## Saccharomyces cerevisiae ARI1 – NADPH-dependent aldehyde reductase ARI1

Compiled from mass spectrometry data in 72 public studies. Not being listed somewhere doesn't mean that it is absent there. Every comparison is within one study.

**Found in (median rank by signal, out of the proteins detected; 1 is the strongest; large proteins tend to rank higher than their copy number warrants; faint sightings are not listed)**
- cultured cells: #640 of 3000 (70 studies, middle half 510 to 910)

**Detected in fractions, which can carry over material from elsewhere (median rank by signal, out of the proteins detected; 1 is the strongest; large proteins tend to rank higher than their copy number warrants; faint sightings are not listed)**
- cultured cells, cytosol: #460 of 2600 (1 study)
- cultured cells, soluble fraction: #490 of 2700 (2 studies, 480 to 500)
- cultured cells, chromatin: #1000 of 4000 (1 study)

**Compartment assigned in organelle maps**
- cytosol: yeast cells

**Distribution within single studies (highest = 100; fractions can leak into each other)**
- fractions of cultured cells: cytosol 100, 3,000 g pellet 19, 1,000 g pellet 16, 6,000 g pellet 16, down to 78,000 g pellet 1

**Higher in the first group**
- wild-type Saccharomyces cerevisiae cells grown in SCD medium; tunicamycin (4 h) vs untreated: 2.7-fold (n=4)
- wild-type Saccharomyces cerevisiae cells grown in SCD medium; rpn4 deletion vs wild type, both untreated: 1.6-fold (n=4)
- wild-type Saccharomyces cerevisiae cells grown in SCD medium; tunicamycin (4 h) vs untreated, in rpn4 deletion cells: 1.7-fold (n=4)
- Saccharomyces cerevisiae chemostat cultures at dilution rate 0.2 per hour; nitrogen limitation (C/N 30) vs carbon limitation: 3.4-fold (n=2)
- Saccharomyces cerevisiae chemostat cultures at dilution rate 0.2 per hour; nitrogen limitation (C/N 50) vs carbon limitation: 9-fold (n=2)
- Saccharomyces cerevisiae chemostat cultures at dilution rate 0.2 per hour; nitrogen limitation (C/N 115) vs carbon limitation: 17-fold (n=2)
- Saccharomyces cerevisiae cells grown in synthetic complete glucose medium; ups1Δ vs wild type: 1.9-fold (n=4)
- Saccharomyces cerevisiae cells; 37 °C for 60 min vs 25 °C, Hsf1-depleted Msn2/4-deleted cells: 3.5-fold (n=3)
- Saccharomyces cerevisiae cells; Hsf1 depletion with Msn2/Msn4 deletion vs wild type, at 37 °C for 60 min: 4-fold (n=3)
- Saccharomyces cerevisiae anchor-away strain cells; 42 °C for 30 min vs 25 °C, control strain: 2.4-fold (n=3)
- Saccharomyces cerevisiae anchor-away strain cells; 42 °C for 30 min vs 25 °C, Hsf1-depleted Msn2/4-deleted cells: 3.1-fold (n=3)
- Saccharomyces cerevisiae anchor-away strain cells; Hsf1 depletion with Msn2/Msn4 deletion vs control strain, at 37 °C for 30 min: 1.8-fold (n=3)
- Saccharomyces cerevisiae BY4741 yeast cells; spe1 deletion vs wild type, both under 6 h nitrogen starvation: 1.7-fold (n=4)
- clarified lysate of Saccharomyces cerevisiae BY4742 cells from log-phase culture; desiccated and rehydrated soluble fraction vs total lysate: 1.6-fold (n=3)
- whole-cell homogenate of Saccharomyces cerevisiae (strain SSY122) cells grown in SCD medium; 8 mM DTT (2 h) vs untreated: 2.1-fold (n=3)
- whole-cell homogenate of Saccharomyces cerevisiae (strain SSY122) cells grown in SCD medium; 2 ug/ml tunicamycin (3 h) vs untreated: 2.4-fold (n=3)
- whole-cell lysates of W303 yeast expressing V5-Pdr3; PSD1 overexpression import stress vs no stress: 1.6-fold (n=3)

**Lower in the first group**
- soluble fraction of Saccharomyces cerevisiae cultures; 46 °C for 10 min vs 25 °C: 3.7-fold (n=3)
- soluble fraction of Saccharomyces cerevisiae cultures; 46 °C for 30 min vs 25 °C: 170-fold (n=3)
- Saccharomyces cerevisiae cells; Hsf1 depletion with Msn2/Msn4 deletion vs wild type, at 42 °C for 60 min: 1.8-fold (n=3)
- diploid SK1 budding yeast cells; 10 h vs 0 h in sporulation medium: 1.7-fold (n=3)
- Saccharomyces cerevisiae cells; ethanol vs glucose as carbon source, wild type: 10-fold (n=4)
- whole cells of Saccharomyces cerevisiae strain BY4741; oleate vs glucose as carbon source: 10-fold (n=4)
- haploid Saccharomyces cerevisiae cells grown in SCD medium; prior heat shock vs no heat shock, 1 h glucose starvation: 1.5-fold (n=4)